== Felis catus Obg-like ATPase 1 (OLA1) ==

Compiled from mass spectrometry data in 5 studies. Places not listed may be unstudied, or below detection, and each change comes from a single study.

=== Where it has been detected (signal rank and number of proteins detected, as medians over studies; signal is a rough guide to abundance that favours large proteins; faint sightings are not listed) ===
oocytes  rank 610 of 3200 (1 study)
skeletal muscle  rank 550 of 2100 (1 study)
heart  rank 330 of 530 (1 study)
brain  rank 530 of 1300 (1 study)
renal medulla  rank 1200 of 2400 (1 study)
renal cortex  rank 1700 of 2600 (1 study)